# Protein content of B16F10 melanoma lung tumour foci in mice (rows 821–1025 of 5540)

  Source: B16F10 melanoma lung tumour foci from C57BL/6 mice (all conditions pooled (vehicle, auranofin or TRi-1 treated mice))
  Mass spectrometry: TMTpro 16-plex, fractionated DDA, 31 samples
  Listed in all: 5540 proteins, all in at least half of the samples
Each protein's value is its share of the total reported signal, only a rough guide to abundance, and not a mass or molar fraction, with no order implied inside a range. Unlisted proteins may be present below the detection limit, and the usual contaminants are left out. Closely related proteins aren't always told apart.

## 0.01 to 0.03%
  Abcd3, ATP-binding cassette sub-family D member 3
  Abcf1, ATP-binding cassette sub-family F member 1
  Acadm, Medium-chain specific acyl-CoA dehydrogenase, mitochondrial
  Acads, Short-chain specific acyl-CoA dehydrogenase, mitochondrial
  Acadsb, Short/branched chain specific acyl-CoA dehydrogenase, mitochondrial
  Acot2, Acyl-coenzyme A thioesterase 2, mitochondrial
  Acsl1, Long-chain-fatty-acid--CoA ligase 1
  Aifm1, Apoptosis-inducing factor 1, mitochondrial
  Aimp1, Aminoacyl tRNA synthase complex-interacting multifunctional protein 1
  Ak2, Adenylate kinase 2, mitochondrial
  Ak3, GTP:AMP phosphotransferase AK3, mitochondrial
  Aldh18a1, Delta-1-pyrroline-5-carboxylate synthase
  Aldoc, Fructose-bisphosphate aldolase C
  Ankfy1, Rabankyrin-5
  Anp32b, Acidic leucine-rich nuclear phosphoprotein 32 family member B
  Ap1b1, AP-1 complex subunit beta-1
  Ap1m1, AP-1 complex subunit mu-1
  Ap2a2, AP-2 complex subunit alpha-2
  Ap3d1, AP-3 complex subunit delta-1
  Aprt, Adenine phosphoribosyltransferase
  Aqp1, Aquaporin-1
  Arhgef1, Rho guanine nucleotide exchange factor 1
  Asph, Aspartyl/asparaginyl beta-hydroxylase
  Atl3, Atlastin-3
  Atp5f1e, ATP synthase F(1) complex subunit epsilon, mitochondrial
  Atp5mf, ATP synthase F(0) complex subunit f, mitochondrial
  Atp6v1e1, V-type proton ATPase subunit E 1
  Bcap31, B-cell receptor-associated protein 31
  Blmh, Bleomycin hydrolase
  Capn1, Calpain-1 catalytic subunit
  Casp8, Caspase-8
  Cdc37, Hsp90 co-chaperone Cdc37
  Cdc42bpb, Serine/threonine-protein kinase MRCK beta
  Celf2, CUGBP Elav-like family member 2
  Chchd3, MICOS complex subunit Mic19
  Cisd1, CDGSH iron-sulfur domain-containing protein 1
  Clic3, Chloride intracellular channel protein 3
  Comt, Catechol O-methyltransferase
  Cops4, COP9 signalosome complex subunit 4
  Cops8, COP9 signalosome complex subunit 8
  Cox5b, Cytochrome c oxidase subunit 5B, mitochondrial
  Cox6b1, Cytochrome c oxidase subunit 6B1
  Cpne3, Copine-3
  Cpt2, Carnitine O-palmitoyltransferase 2, mitochondrial
  Crk, Adapter molecule crk
  Csde1, Cold shock domain-containing protein E1
  Csk, Tyrosine-protein kinase CSK
  Cyb5a, Cytochrome b5
  Cybb, NADPH oxidase 2
  Cyc1, Cytochrome c1, heme protein, mitochondrial
  Cyp2b10, Cytochrome P450 2B10
  Dctn2, Dynactin subunit 2
  Dcxr, L-xylulose reductase
  Ddah2, Putative hydrolase DDAH2
  Ddt, D-dopachrome decarboxylase
  Ddx17, Probable ATP-dependent RNA helicase DDX17
  Ddx46, Probable ATP-dependent RNA helicase DDX46
  Decr1, 2,4-dienoyl-CoA reductase [(3E)-enoyl-CoA-producing], mitochondrial
  Dnajb11, DnaJ homolog subfamily B member 11
  Dnajc3, DnaJ homolog subfamily C member 3
  Dpp4, Dipeptidyl peptidase 4
  Dtd2, D-aminoacyl-tRNA deacylase 2
  Dusp3, Dual specificity protein phosphatase 3
  Dync1li1, Cytoplasmic dynein 1 light intermediate chain 1
  Dynll1, Dynein light chain 1, cytoplasmic
  Ehbp1l1, EH domain-binding protein 1-like protein 1
  Eif3e, Eukaryotic translation initiation factor 3 subunit E
  F13a1, Coagulation factor XIII A chain
  Fermt3, Fermitin family homolog 3
  Fkbp1a, Peptidyl-prolyl cis-trans isomerase FKBP1A
  Fkbp8, Peptidyl-prolyl cis-trans isomerase FKBP8
  Flii, Protein flightless-1 homolog
  Fth1, Ferritin heavy chain
  Fxr1, RNA-binding protein FXR1
  Gaa, Lysosomal alpha-glucosidase
  Gdi1, Rab GDP dissociation inhibitor alpha
  Glod4, Glyoxalase domain-containing protein 4
  Gng5, Guanine nucleotide-binding protein G(I)/G(S)/G(O) subunit gamma-5
  Gns, N-acetylglucosamine-6-sulfatase
  Gucy1a1, Guanylate cyclase soluble subunit alpha-1
  Hars1, Histidine--tRNA ligase, cytoplasmic
  Hcls1, Hematopoietic lineage cell-specific protein
  Hdgf, Hepatoma-derived growth factor
  Hk3, Hexokinase-3
  Hmga1, High mobility group protein HMG-I/HMG-Y
  Hnrnpdl, Heterogeneous nuclear ribonucleoprotein D-like
  Hnrnpll, Heterogeneous nuclear ribonucleoprotein L-like
  Hprt1, Hypoxanthine-guanine phosphoribosyltransferase
  Hsd11b1, 11-beta-hydroxysteroid dehydrogenase 1
  Hsd17b12, Very-long-chain 3-oxoacyl-CoA reductase
  Hspb1, Heat shock protein beta-1
  Icam1, Intercellular adhesion molecule 1
  Ifi204, Interferon-activable protein 204
  Ifit1, Antiviral innate immune response effector IFIT1
  Ilf3, Interleukin enhancer-binding factor 3
  Impdh2, Inosine-5'-monophosphate dehydrogenase 2
  Ipo9, Importin-9
  Kank2, KN motif and ankyrin repeat domain-containing protein 2
  Kctd12, BTB/POZ domain-containing protein KCTD12
  Khdrbs1, KH domain-containing, RNA-binding, signal transduction-associated protein 1
  Kpna4, Importin subunit alpha-3
  Ktn1, Kinectin
  Letm1, Mitochondrial proton/calcium exchanger protein
  Lrrfip1, Leucine-rich repeat flightless-interacting protein 1
  Lum, Lumican
  Lyn, Tyrosine-protein kinase Lyn
  Maoa, Amine oxidase [flavin-containing] A
  Maob, Amine oxidase [flavin-containing] B
  Mbnl1, Muscleblind-like protein 1
  Mcm7, DNA replication licensing factor MCM7
  Me2, NAD-dependent malic enzyme, mitochondrial
  Mta2, Metastasis-associated protein MTA2
  Mybbp1a, Myb-binding protein 1A
  Myo1d, Unconventional myosin-Id
  Nars1, Asparagine--tRNA ligase, cytoplasmic
  Naxe, NAD(P)H-hydrate epimerase
  Nes, Nestin
  Nherf2, Na(+)/H(+) exchange regulatory cofactor NHE-RF2
  Niban1, Protein Niban 1
  Nid2, Nidogen-2
  Nrdc, Nardilysin
  Nsfl1c, NSFL1 cofactor p47
  Ogn, Mimecan
  Parp1, Poly [ADP-ribose] polymerase 1
  Pcmt1, Protein-L-isoaspartate(D-aspartate) O-methyltransferase
  Pdgfrb, Platelet-derived growth factor receptor beta
  Pdlim5, PDZ and LIM domain protein 5
  Pds5a, Sister chromatid cohesion protein PDS5 homolog A
  Pecam1, Platelet endothelial cell adhesion molecule
  Pfas, Phosphoribosylformylglycinamidine synthase
  Pitrm1, Presequence protease, mitochondrial
  Plin2, Perilipin-2
  Ppp1r12a, Protein phosphatase 1 regulatory subunit 12A
  Ppp2r2a, Serine/threonine-protein phosphatase 2A 55 kDa regulatory subunit B alpha isoform
  Ppp5c, Serine/threonine-protein phosphatase 5
  Prdx4, Peroxiredoxin-4
  Prkacb, cAMP-dependent protein kinase catalytic subunit beta
  Prmt1, Protein arginine N-methyltransferase 1
  Prpf19, Pre-mRNA-processing factor 19
  Prps1, Ribose-phosphate pyrophosphokinase 1
  Psma2, Proteasome subunit alpha type-2
  Psmb10, Proteasome subunit beta type-10
  Psmd12, 26S proteasome non-ATPase regulatory subunit 12
  Psmd13, 26S proteasome non-ATPase regulatory subunit 13
  Psmd7, 26S proteasome non-ATPase regulatory subunit 7
  Puf60, Poly(U)-binding-splicing factor PUF60
  Rab18, Ras-related protein Rab-18
  Rab27a, Ras-related protein Rab-27A
  Rab5c, Ras-related protein Rab-5C
  Raly, RNA-binding protein Raly
  Renbp, N-acylglucosamine 2-epimerase
  Rigi, Antiviral innate immune response receptor RIG-I
  Rnpep, Aminopeptidase B
  Rpl17, Large ribosomal subunit protein uL22
  Rpl27a, Large ribosomal subunit protein uL15
  Rpl29, Large ribosomal subunit protein eL29
  Rpl30, Large ribosomal subunit protein eL30
  Rpl35a, Large ribosomal subunit protein eL33
  Rpl36a, Large ribosomal subunit protein eL42
  Rps29, Small ribosomal subunit protein uS14
  Rtn4, Reticulon-4
  Ruvbl1, RuvB-like 1
  S100a10, Protein S100-A10
  S100a11, Protein S100-A11
  S100a13, Protein S100-A13
  Sae1, SUMO-activating enzyme subunit 1
  Sap18, Histone deacetylase complex subunit SAP18
  Sar1b, Small COPII coat GTPase SAR1B
  Sec23a, Protein transport protein Sec23A
  Sec61a1, Protein transport protein Sec61 subunit alpha isoform 1
  Septin8, Septin-8
  Skp1, S-phase kinase-associated protein 1
  Slc25a11, Mitochondrial 2-oxoglutarate/malate carrier protein
  Snrpg, Small nuclear ribonucleoprotein G
  Snx6, Sorting nexin-6
  Sod3, Extracellular superoxide dismutase [Cu-Zn]
  Sri, Sorcin
  Srsf5, Serine/arginine-rich splicing factor 5
  Stat3, Signal transducer and activator of transcription 3
  Strap, Serine-threonine kinase receptor-associated protein
  Stt3a, Dolichyl-diphosphooligosaccharide--protein glycosyltransferase subunit STT3A
  Stx7, Syntaxin-7
  Sugt1, Protein SGT1 homolog
  Supt16h, FACT complex subunit SPT16
  Supt5h, Transcription elongation factor SPT5
  Swap70, Switch-associated protein 70
  Tars1, Threonine--tRNA ligase 1, cytoplasmic
  Tcerg1, Transcription elongation regulator 1
  Tmed2, Transmembrane emp24 domain-containing protein 2
  Tmem43, Transmembrane protein 43
  Tnks1bp1, 182 kDa tankyrase-1-binding protein
  Tpt1, Translationally-controlled tumor protein
  Tra2b, Transformer-2 protein homolog beta
  Trap1, Heat shock protein 75 kDa, mitochondrial
  U2af1, Splicing factor U2AF 35 kDa subunit
  Ube2i, SUMO-conjugating enzyme UBC9
  Ube2m, NEDD8-conjugating enzyme Ubc12
  Ube2v1, Ubiquitin-conjugating enzyme E2 variant 1
  Ubxn1, UBX domain-containing protein 1
  Uqcrfs1, Cytochrome b-c1 complex subunit Rieske, mitochondrial
  Vwf, von Willebrand factor
  Yars1, Tyrosine--tRNA ligase, cytoplasmic
  Ywhab, 14-3-3 protein beta/alpha
  Ywhah, 14-3-3 protein eta
  Zc3hav1, Zinc finger CCCH-type antiviral protein 1